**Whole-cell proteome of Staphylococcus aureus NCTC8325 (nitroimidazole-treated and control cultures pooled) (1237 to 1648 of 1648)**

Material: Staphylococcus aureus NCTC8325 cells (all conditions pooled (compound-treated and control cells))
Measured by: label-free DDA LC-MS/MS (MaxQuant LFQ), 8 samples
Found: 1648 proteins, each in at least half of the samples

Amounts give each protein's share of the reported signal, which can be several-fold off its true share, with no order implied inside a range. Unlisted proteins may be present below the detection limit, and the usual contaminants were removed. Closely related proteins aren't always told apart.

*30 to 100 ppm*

| gene name | description |
| --- | --- |
| addB | ATP-dependent helicase/deoxyribonuclease subunit B |
| clfA | Clumping factor A |
| cobB | NAD-dependent protein deacetylase |
| copA | Copper-exporting P-type ATPase |
| dapA | 4-hydroxy-tetrahydrodipicolinate synthase |
| essE | Type VII secretion system protein EsaE |
| ftsL | Cell division protein FtsL |
| hflX | GTPase HflX |
| hptR | Transcriptional regulatory protein HptR |
| isdA | Iron-regulated surface determinant protein A |
| lrgB | Antiholin-like protein LrgB |
| menE | 2-succinylbenzoate--CoA ligase |
| menH | Putative 2-succinyl-6-hydroxy-2,4-cyclohexadiene-1-carboxylate synthase |
| metE | 5-methyltetrahydropteroyltriglutamate--homocysteine methyltransferase |
| mscL | Large-conductance mechanosensitive channel |
| nfrA | NADPH-dependent oxidoreductase |
| nreC | Oxygen regulatory protein NreC |
| ptpB | Low molecular weight protein-tyrosine-phosphatase PtpB |
| Q2FX43 | dUTP diphosphatase |
| rbsD | D-ribose pyranase |
| recG | ATP-dependent DNA helicase RecG |
| recR | Recombination protein RecR |
| ruvB | Holliday junction branch migration complex subunit RuvB |
| SAOUHSC_00039 | tRNA-dihydrouridine synthase |
| SAOUHSC_00151 | Branched-chain amino acid transport system carrier protein |
| SAOUHSC_00164 | Sce7725 family protein |
| SAOUHSC_00177 | Maltose ABC transporter, permease protein, putative |
| SAOUHSC_00183 | Membrane protein, putative |
| SAOUHSC_00200 | Membrane protein, putative |
| SAOUHSC_00276 | TIGR01741 family protein |
| SAOUHSC_00278 | TIGR01741 family protein |
| SAOUHSC_00319 | Bac_luciferase domain-containing protein |
| SAOUHSC_00337 | Cyclase family protein |
| SAOUHSC_00342 | Chromosome partioning protein, ParB family, putative |
| SAOUHSC_00359 | Phosphoglycerate mutase family protein |
| SAOUHSC_00414 | DUF2294 domain-containing protein |
| SAOUHSC_00428 | Uncharacterized protein |
| SAOUHSC_00454 | DNA polymerase III subunit delta |
| SAOUHSC_00490 | 7,8-dihydroneopterin aldolase |
| SAOUHSC_00514 | NYN domain-containing protein |
| SAOUHSC_00578 | Diphosphomevalonate decarboxylase |
| SAOUHSC_00585 | DUF443 domain-containing protein |
| SAOUHSC_00633 | Na_H_Exchanger domain-containing protein |
| SAOUHSC_00646 | Penicillin-binding protein 4, putative |
| SAOUHSC_00648 | NupC/NupG family nucleoside CNT transporter |
| SAOUHSC_00661 | Abhydrolase_3 domain-containing protein |
| SAOUHSC_00706 | Lactose phosphotransferase system repressor |
| SAOUHSC_00730 | DNA helicase |
| SAOUHSC_00855 | Probable nitronate monooxygenase |
| SAOUHSC_00862 | DUF1027 domain-containing protein |
| SAOUHSC_00881 | 4HBT domain-containing protein |
| SAOUHSC_00924 | ABC transmembrane type-1 domain-containing protein |
| SAOUHSC_00960 | 5_nucleotid_C domain-containing protein |
| SAOUHSC_01049 | Spermidine/putrescine ABC transporter, spermidine/putrescine-binding protein, putative |
| SAOUHSC_01069 | SCP-like extracellular protein |
| SAOUHSC_01114 | Fibrinogen-binding protein |
| SAOUHSC_01135 | Beta-class phenol-soluble modulin |
| SAOUHSC_01137 | Noncanonical pyrimidine nucleotidase, YjjG family |
| SAOUHSC_01152 | Purine nucleoside phosphorylase |
| SAOUHSC_01182 | Peptide deformylase |
| SAOUHSC_01206 | UPF0122 protein SAOUHSC_01206 |
| SAOUHSC_01314 | Response regulator transcription factor |
| SAOUHSC_01405 | DUF1033 family protein |
| SAOUHSC_01459 | DUF4889 domain-containing protein |
| SAOUHSC_01468 | YpoC-like domain-containing protein |
| SAOUHSC_01529 | Major tail protein |
| SAOUHSC_01535 | Conserved hypothetical phage protein |
| SAOUHSC_01600 | HTH araC/xylS-type domain-containing protein |
| SAOUHSC_01752 | UPF0735 ACT domain-containing protein SAOUHSC_01752 |
| SAOUHSC_01813 | CBS domain-containing protein |
| SAOUHSC_01870 | Pseudouridine synthase |
| SAOUHSC_01957 | DUF1828 domain-containing protein |
| SAOUHSC_02023 | Bifunctional autolysin |
| SAOUHSC_02035 | Conserved hypothetical phage protein |
| SAOUHSC_02041 | Phi Mu50B-like protein |
| SAOUHSC_02073 | Conserved hypothetical phage protein |
| SAOUHSC_02078 | Phi PV83 orf 10-like protein |
| SAOUHSC_02090 | Conserved hypothetical phage protein |
| SAOUHSC_02099 | Sensor protein VraS |
| SAOUHSC_02146 | Peptidase C45 hydrolase domain-containing protein |
| SAOUHSC_02246 | Fe/B12 periplasmic-binding domain-containing protein |
| SAOUHSC_02298 | RNA polymerase sigma factor |
| SAOUHSC_02308 | YdbS-like PH domain-containing protein |
| SAOUHSC_02309 | YdbS-like PH domain-containing protein |
| SAOUHSC_02321 | HMA domain-containing protein |
| SAOUHSC_02322 | Copper-sensing transcriptional repressor CsoR |
| SAOUHSC_02324 | HD domain-containing protein |
| SAOUHSC_02376 | DoxX family membrane protein |
| SAOUHSC_02387 | NAD(P)-bd_dom domain-containing protein |
| SAOUHSC_02400 | PTS system mannitol-specific EIICB component |
| SAOUHSC_02575 | DUF4870 domain-containing protein |
| SAOUHSC_02604 | SDR family oxidoreductase |
| SAOUHSC_02696 | Aminoacyltransferase FemA |
| SAOUHSC_02723 | Glycerate kinase, putative |
| SAOUHSC_02731 | Na_H_Exchanger domain-containing protein |
| SAOUHSC_02757 | Antitoxin |
| SAOUHSC_02789 | Uncharacterized lipoprotein SAOUHSC_02789 |
| SAOUHSC_02806 | Gluconate permease, putative |
| SAOUHSC_02826 | HTH marR-type domain-containing protein |
| SAOUHSC_02839 | L-serine dehydratase |
| SAOUHSC_02840 | L-serine deaminase |
| SAOUHSC_02861 | Methylated-DNA--protein-cysteine methyltransferase |
| SAOUHSC_02875 | D-lactate dehydrogenase |
| SAOUHSC_02895 | NmrA domain-containing protein |
| SAOUHSC_02898 | SDR family NAD(P)-dependent oxidoreductase |
| SAOUHSC_03026 | DUF1129 family protein |
| scdA | Iron-sulfur cluster repair protein ScdA |
| scpA | Segregation and condensation protein A |
| tadA | tRNA-specific adenosine deaminase |
| thiE | Thiamine-phosphate synthase |
| trmD | tRNA (guanine-N(1)-)-methyltransferase |
| truB | tRNA pseudouridine synthase B |
| ureG | Urease accessory protein UreG |

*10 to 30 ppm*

| gene | description |
| --- | --- |
| ald1 | Alanine dehydrogenase 1 |
| arcC1 | Carbamate kinase 1 |
| argF | Ornithine carbamoyltransferase |
| argG | Argininosuccinate synthase |
| arlS | Signal transduction histidine-protein kinase ArlS |
| aroK | Shikimate kinase |
| corA | Magnesium transport protein CorA |
| dapB | 4-hydroxy-tetrahydrodipicolinate reductase |
| dnaG | DNA primase |
| ecfA1 | Energy-coupling factor transporter ATP-binding protein EcfA1 |
| ecfA2 | Energy-coupling factor transporter ATP-binding protein EcfA2 |
| emp | Extracellular matrix protein-binding protein emp |
| essB | Type VII secretion system protein EssB |
| essC | Type VII secretion system protein EssC |
| essD | Type VII secretion system protein EssD |
| fdhD | Sulfur carrier protein FdhD |
| flp | Protein flp |
| graS | Sensor histidine kinase GraS |
| gtfA | UDP-N-acetylglucosamine--peptide N-acetylglucosaminyltransferase GtfA subunit |
| gtfB | UDP-N-acetylglucosamine--peptide N-acetylglucosaminyltransferase stabilizing protein GtfB |
| hisC | Histidinol-phosphate aminotransferase |
| hlgB | Gamma-hemolysin component B |
| hlgC | Gamma-hemolysin component C |
| hptS | Sensor protein kinase HptS |
| hysA | Hyaluronate lyase |
| ilvC | Ketol-acid reductoisomerase (NADP(+)) |
| isdE | High-affinity heme uptake system protein IsdE |
| lipL | Octanoyl-[GcvH]:protein N-octanoyltransferase |
| lytS | Sensor histidine kinase/phosphatase LytS |
| mcsA | Protein-arginine kinase activator protein |
| miaA | tRNA dimethylallyltransferase |
| mraZ | Transcriptional regulator MraZ |
| nadD | Probable nicotinate-nucleotide adenylyltransferase |
| nrdI | Protein NrdI |
| nth | Endonuclease III |
| pcrB | Heptaprenylglyceryl phosphate synthase |
| priA | Primosomal protein N |
| prmC | Release factor glutamine methyltransferase |
| psuG | Pseudouridine-5-phosphate glycosidase |
| ptpA | Low molecular weight protein-tyrosine-phosphatase PtpA |
| Q2FX36 | Phi ETA orf 25-like protein |
| queE | 7-carboxy-7-deazaguanine synthase |
| recF | DNA replication and repair protein RecF |
| ribBA | Riboflavin biosynthesis protein RibBA |
| rnpA | Ribonuclease P protein component |
| rpmI | Large ribosomal subunit protein bL35 |
| SAOUHSC_00003 | S4 RNA-binding domain-containing protein |
| SAOUHSC_00013 | AB hydrolase-1 domain-containing protein |
| SAOUHSC_00022 | YycH domain-containing protein |
| SAOUHSC_00024 | Lactamase_B domain-containing protein |
| SAOUHSC_00047 | Uncharacterized protein |
| SAOUHSC_00054 | Uncharacterized lipoprotein SAOUHSC_00054 |
| SAOUHSC_00107 | Bifunctional metallophosphatase/5'-nucleotidase |
| SAOUHSC_00115 | Non-specific protein-tyrosine kinase |
| SAOUHSC_00128 | Cap5O protein/UDP-N-acetyl-D-mannosaminuronic acid dehydrogenase |
| SAOUHSC_00129 | UDP-N-acetylglucosamine 2-epimerase |
| SAOUHSC_00142 | Formate dehydrogenase |
| SAOUHSC_00172 | Uncharacterized protein SAOUHSC_00172 |
| SAOUHSC_00186 | Lipoprotein, putative |
| SAOUHSC_00190 | GP-PDE domain-containing protein |
| SAOUHSC_00209 | PTS system, glucose-specific IIBC component, putative |
| SAOUHSC_00215 | PTS system component, putative |
| SAOUHSC_00234 | HTH gntR-type domain-containing protein |
| SAOUHSC_00235 | PTS system glucose-specific EIIA component |
| SAOUHSC_00247 | CBAH domain-containing protein |
| SAOUHSC_00285 | Putative hemin transport system permease protein HrtB |
| SAOUHSC_00287 | ABC transporter, ATP-binding protein, putative |
| SAOUHSC_00306 | Protein-ADP-ribose hydrolase |
| SAOUHSC_00307 | Deacetylase sirtuin-type domain-containing protein |
| SAOUHSC_00308 | Lipoate--protein ligase |
| SAOUHSC_00331 | HTH cro/C1-type domain-containing protein |
| SAOUHSC_00376 | Phage protein |
| SAOUHSC_00381 | DUF1304 domain-containing protein |
| SAOUHSC_00408 | Uncharacterized protein |
| SAOUHSC_00410 | CobW C-terminal domain-containing protein |
| SAOUHSC_00497 | HTH-type transcriptional regulator NorG |
| SAOUHSC_00569 | APC family permease |
| SAOUHSC_00591 | DUF443 domain-containing protein |
| SAOUHSC_00671 | Probable autolysin SsaALP |
| SAOUHSC_00681 | Major facilitator superfamily protein superfamily |
| SAOUHSC_00689 | UPF0178 protein SAOUHSC_00689 |
| SAOUHSC_00692 | ABC transporter ATP-binding protein/permease |
| SAOUHSC_00693 | Amino acid ABC transporter ATP-binding/permease protein |
| SAOUHSC_00695 | CobW C-terminal domain-containing protein |
| SAOUHSC_00723 | Chorismate_bind domain-containing protein |
| SAOUHSC_00724 | Chorismate binding enzyme, putative |
| SAOUHSC_00736 | Putative lipid kinase SAOUHSC_00736 |
| SAOUHSC_00759 | ThrE domain-containing protein |
| SAOUHSC_00784 | Tetratricopeptide repeat protein |
| SAOUHSC_00794 | Glycolytic operon regulator |
| SAOUHSC_00811 | N-acetyltransferase domain-containing protein |
| SAOUHSC_00827 | Histidine phosphatase family protein |
| SAOUHSC_00831 | Organic hydroperoxide resistance protein-like |
| SAOUHSC_00858 | DUF72 domain-containing protein |
| SAOUHSC_00923 | ABC transmembrane type-1 domain-containing protein |
| SAOUHSC_00961 | Competence protein ComK |
| SAOUHSC_01031 | Cytochrome d ubiquinol oxidase, subunit I, putative |
| SAOUHSC_01047 | Spermidine/putrescine ABC transporter, permease protein, putative |
| SAOUHSC_01108 | Phosphoesterase |
| SAOUHSC_01155 | YggT family protein |
| SAOUHSC_01156 | S4 RNA-binding domain-containing protein |
| SAOUHSC_01160 | VOC domain-containing protein |
| SAOUHSC_01399 | Uncharacterized hydrolase SAOUHSC_01399 |
| SAOUHSC_01412 | VWFA domain-containing protein |
| SAOUHSC_01464 | DUF1798 family protein |
| SAOUHSC_01474 | CCA tRNA nucleotidyltransferase |
| SAOUHSC_01528 | Bacteriophage L54a, bacterial Ig-like domain group 2 family protein |
| SAOUHSC_01565 | Phage-related protein |
| SAOUHSC_01596 | SDR family oxidoreductase |
| SAOUHSC_01650 | 5-formyltetrahydrofolate cyclo-ligase |
| SAOUHSC_01686 | Heme chaperone HemW |
| SAOUHSC_01690 | DNA_pol3_delta domain-containing protein |
| SAOUHSC_01694 | Methyltransf_25 domain-containing protein |
| SAOUHSC_01787 | AA_permease domain-containing protein |
| SAOUHSC_01799 | Sensor protein kinase WalK |
| SAOUHSC_01825 | Aminotran_5 domain-containing protein |
| SAOUHSC_01830 | GP-PDE domain-containing protein |
| SAOUHSC_01840 | Peptidoglycan TGase |
| SAOUHSC_01877 | Elp3 domain-containing protein |
| SAOUHSC_01890 | NAD_binding_9 domain-containing protein |
| SAOUHSC_01913 | Nudix hydrolase domain-containing protein |
| SAOUHSC_01914 | Putative membrane protein insertion efficiency factor |
| SAOUHSC_01920 | Lipoprotein |
| SAOUHSC_01922 | Uncharacterized protein |
| SAOUHSC_01931 | SMEK domain-containing protein |
| SAOUHSC_01944 | DUF4888 domain-containing protein |
| SAOUHSC_01948 | ABC transporter domain protein |
| SAOUHSC_01978 | UPF0754 membrane protein SAOUHSC_01978 |
| SAOUHSC_01980 | DNA-binding response regulator, putative |
| SAOUHSC_01981 | Sensor histidine kinase, putative |
| SAOUHSC_01990 | Amino acid ABC transporter, ATP-binding protein, putative |
| SAOUHSC_02003 | Putative multidrug export ATP-binding/permease protein SAOUHSC_02003 |
| SAOUHSC_02005 | Adenine DNA glycosylase |
| SAOUHSC_02030 | Phi ETA orf 55-like protein |
| SAOUHSC_02037 | Conserved hypothetical phage protein |
| SAOUHSC_02047 | Phage putative head morphogenesis protein, SPP1 gp7 family domain protein |
| SAOUHSC_02049 | Phage terminase, large subunit, PBSX family |
| SAOUHSC_02062 | Helix-turn-helix DNA binding protein |
| SAOUHSC_02067 | Bacteriophage L54a, DnaB-like helicase family protein |
| SAOUHSC_02089 | Integrase, phage family, putative |
| SAOUHSC_02096 | YtxH domain-containing protein |
| SAOUHSC_02103 | UPF0421 protein SAOUHSC_02103 |
| SAOUHSC_02110 | Exonuclease domain-containing protein |
| SAOUHSC_02113 | RNA methyltransferase, TrmA family, putative |
| SAOUHSC_02129 | Staphostatin_A domain-containing protein |
| SAOUHSC_02130 | NETI motif-containing protein |
| SAOUHSC_02135 | Prephenate dehydratase |
| SAOUHSC_02138 | Pectate_lyase_3 domain-containing protein |
| SAOUHSC_02148 | DUF1700 domain-containing protein |
| SAOUHSC_02154 | ABC transporter, ATP-binding protein, putative |
| SAOUHSC_02155 | HTH gntR-type domain-containing protein |
| SAOUHSC_02191 | Phage major capsid protein, HK97 family |
| SAOUHSC_02205 | Conserved hypothetical phage protein |
| SAOUHSC_02244 | Probable succinyl-diaminopimelate desuccinylase |
| SAOUHSC_02256 | Abortive infection protein |
| SAOUHSC_02269 | Sucrose operon repressor, putative |
| SAOUHSC_02330 | Phosphomethylpyrimidine kinase |
| SAOUHSC_02373 | L-aspartate--L-methionine ligase |
| SAOUHSC_02397 | ABC transporter, ATP-binding protein, putative |
| SAOUHSC_02420 | MFS domain-containing protein |
| SAOUHSC_02450 | PTS system lactose-specific EIICB component |
| SAOUHSC_02458 | DUF3885 domain-containing protein |
| SAOUHSC_02467 | Alpha-acetolactate decarboxylase |
| SAOUHSC_02468 | Acetolactate synthase, putative |
| SAOUHSC_02474 | Uncharacterized protein |
| SAOUHSC_02540 | Molybdopterin converting factor moa, putative |
| SAOUHSC_02545 | ThiF domain-containing protein |
| SAOUHSC_02551 | N-acetyltransferase domain-containing protein |
| SAOUHSC_02555 | Acyl-CoA_dh_2 domain-containing protein |
| SAOUHSC_02584 | Inositol monophosphatase family protein |
| SAOUHSC_02614 | Type-1 mutarotase |
| SAOUHSC_02629 | Drug resistance transporter, EmrB/QacA subfamily, putative |
| SAOUHSC_02638 | DUF218 domain-containing protein |
| SAOUHSC_02658 | Membrane protein, putative |
| SAOUHSC_02660 | Magnesium transporter CorA family protein |
| SAOUHSC_02663 | DUF1722 domain-containing protein |
| SAOUHSC_02674 | HTH merR-type domain-containing protein |
| SAOUHSC_02687 | Formate/nitrite transporter, putative |
| SAOUHSC_02691 | Putative mRNA interferase YoeB |
| SAOUHSC_02700 | MFS domain-containing protein |
| SAOUHSC_02733 | Membrane protein, putative |
| SAOUHSC_02751 | Carboxylic ester hydrolase |
| SAOUHSC_02769 | D-histidine (S)-2-aminobutanoyltransferase CntL |
| SAOUHSC_02779 | DUF1413 domain-containing protein |
| SAOUHSC_02788 | Uncharacterized lipoprotein SAOUHSC_02788 |
| SAOUHSC_02808 | Gluconate kinase |
| SAOUHSC_02819 | HTH marR-type domain-containing protein |
| SAOUHSC_02824 | Abhydrolase_2 domain-containing protein |
| SAOUHSC_02852 | HTH lysR-type domain-containing protein |
| SAOUHSC_02855 | LysM domain protein |
| SAOUHSC_02891 | HTH tetR-type domain-containing protein |
| SAOUHSC_02894 | VOC domain-containing protein |
| SAOUHSC_02896 | DUF2316 family protein |
| SAOUHSC_02915 | PepX_C domain-containing protein |
| SAOUHSC_02921 | Alpha-acetolactate decarboxylase |
| SAOUHSC_02943 | Citrate transporter, putative |
| SAOUHSC_02945 | Precorrin-2 dehydrogenase |
| SAOUHSC_02955 | Sensor histidine kinase, putative |
| SAOUHSC_02956 | DNA-binding response regulator, putative |
| SAOUHSC_02971 | Neutral metalloproteinase |
| SAOUHSC_02975 | PTS system, fructose-specific IIABC component, putative |
| SAOUHSC_02976 | Mannose-6-phosphate isomerase |
| SAOUHSC_03019 | ABC transporter, ATP-binding protein, putative |
| SAOUHSC_03027 | PadR domain-containing protein |
| SAOUHSC_03028 | DinB-like domain-containing protein |
| sbnB | N-((2S)-2-amino-2-carboxyethyl)-L-glutamate dehydrogenase |
| sbnE | L-2,3-diaminopropanoate--citrate ligase |
| sbnF | 2-[(L-alanin-3-ylcarbamoyl)methyl]-3-(2-aminoethylcarbamoyl)-2-hydroxypropanoate synthase |
| sfnaB | Staphyloferrin A synthase |
| sraP | Serine-rich adhesin for platelets |
| ssaA | Staphylococcal secretory antigen SsaA |
| sspB | Staphopain B |
| tdcB | L-threonine dehydratase catabolic TdcB |
| thrB | Homoserine kinase |
| tilS | tRNA(Ile)-lysidine synthase |
| trhO | tRNA uridine(34) hydroxylase |
| trmR | tRNA 5-hydroxyuridine methyltransferase |
| trpA | Tryptophan synthase alpha chain |
| ugtP | Processive diacylglycerol beta-glucosyltransferase |
| xerD | Tyrosine recombinase XerD |

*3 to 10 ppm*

| gene name | protein |
| --- | --- |
| alr2 | Alanine racemase 2 |
| arcA | Arginine deiminase |
| asp1 | Accessory Sec system protein Asp1 |
| cntD | Metal-staphylopine import system ATP-binding protein CntD |
| crtM | 4,4'-diapophytoene synthase |
| crtN | 4,4'-diapophytoene desaturase (4,4'-diaponeurosporene-forming) |
| esxB | Type VII secretion system extracellular protein B |
| hemA | Glutamyl-tRNA reductase |
| ilvA | L-threonine dehydratase biosynthetic IlvA |
| isdC | Iron-regulated surface determinant protein C |
| kdpE | Transcriptional regulatory protein KdpE |
| metN1 | Methionine import ATP-binding protein MetN 1 |
| pstS | Phosphate-binding protein PstS |
| SAOUHSC_00035 | Rhodanese domain-containing protein |
| SAOUHSC_00057 | M20_dimer domain-containing protein |
| SAOUHSC_00105 | Phosphonate ABC transporter, substrate-binding protein, putative |
| SAOUHSC_00113 | Aldehyde-alcohol dehydrogenase |
| SAOUHSC_00120 | UDP-N-acetylglucosamine 2-epimerase |
| SAOUHSC_00134 | Uncharacterized protein |
| SAOUHSC_00170 | SBP_bac_5 domain-containing protein |
| SAOUHSC_00250 | ABC-2 type transporter transmembrane domain-containing protein |
| SAOUHSC_00251 | ABC-2 type transporter transmembrane domain-containing protein |
| SAOUHSC_00297 | MurR/RpiR family transcriptional regulator |
| SAOUHSC_00302 | Oxidored_FMN domain-containing protein |
| SAOUHSC_00482 | Septum formation initiator family protein |
| SAOUHSC_00582 | Rrf2 family transcriptional regulator |
| SAOUHSC_00602 | DUF443 domain-containing protein |
| SAOUHSC_00618 | Uncharacterized protein |
| SAOUHSC_00668 | ABC transporter permease, putative |
| SAOUHSC_00673 | HTH araC/xylS-type domain-containing protein |
| SAOUHSC_00687 | N-acetyltransferase domain-containing protein |
| SAOUHSC_00698 | Na(+)/dicarboxylate symporter |
| SAOUHSC_00818 | Micrococcal nuclease |
| SAOUHSC_00822 | Orthopoxovirus protein, PF05708 family |
| SAOUHSC_00913 | HTH lysR-type domain-containing protein |
| SAOUHSC_00949 | Alanine:cation symporter family protein |
| SAOUHSC_01021 | ABC transporter domain-containing protein |
| SAOUHSC_01045 | HTH cro/C1-type domain-containing protein |
| SAOUHSC_01062 | UPF0358 protein SAOUHSC_01062 |
| SAOUHSC_01366 | Anthranilate synthase component I |
| SAOUHSC_01375 | Hydrolase |
| SAOUHSC_01502 | ATP-dependent DNA helicase RecQ, putative |
| SAOUHSC_01520 | SLT orf 488-like protein |
| SAOUHSC_01609 | ArAE_1_C domain-containing protein |
| SAOUHSC_01866 | APH domain-containing protein |
| SAOUHSC_01991 | ABC transporter, permease protein, putative |
| SAOUHSC_02008 | Teichoic acid translocation permease protein TagG |
| SAOUHSC_02021 | Phi ETA orf 63-like protein |
| SAOUHSC_02027 | SLT orf 129-like protein |
| SAOUHSC_02038 | Phage protein, HK97 gp10 family |
| SAOUHSC_02040 | Conserved hypothetical phage protein |
| SAOUHSC_02042 | Phi Mu50B-like protein |
| SAOUHSC_02074 | Phi PVL orf 39-like protein |
| SAOUHSC_02144 | YolD-like family protein |
| SAOUHSC_02220 | Phi ETA orf 18-like protein |
| SAOUHSC_02226 | Conserved hypothetical phage protein |
| SAOUHSC_02257 | Membrane anchored protein |
| SAOUHSC_02461 | Transcriptional regulator, merR family, putative |
| SAOUHSC_02471 | Uncharacterized protein |
| SAOUHSC_02605 | M20_dimer domain-containing protein |
| SAOUHSC_02719 | ABC transporter ATP-binding protein |
| SAOUHSC_02726 | Positive transcriptional activator, putative |
| SAOUHSC_02753 | Membrane protein, putative |
| SAOUHSC_02802 | Fibronectin binding protein B, putative |
| SAOUHSC_02812 | DUF2188 domain-containing protein |
| SAOUHSC_02832 | ABC transporter domain-containing protein |
| SAOUHSC_02893 | UPF0291 protein SAOUHSC_02893 |
| SAOUHSC_02897 | HTH-type transcriptional regulator SAOUHSC_02897 |
| SAOUHSC_02931 | YozE_SAM_like domain-containing protein |
| SAOUHSC_02942 | Anaerobic ribonucleoside-triphosphate reductase, putative |
| SAOUHSC_02974 | Uncharacterized protein |
| SAOUHSC_02997 | N-acetyltransferase domain-containing protein |
| sbnH | 2-[(L-alanin-3-ylcarbamoyl)methyl]-2-hydroxybutanedioate decarboxylase |
| tmcAL | tRNA(Met) cytidine acetate ligase |
| tyrA | Prephenate dehydrogenase |
| ureE | Urease accessory protein UreE |

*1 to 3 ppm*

| gene | protein |
| --- | --- |
| SAOUHSC_00793 | DUF4887 domain-containing protein |
| SAOUHSC_00918 | Truncated MHC class II analog protein |
| sbnC | Staphyloferrin B synthase |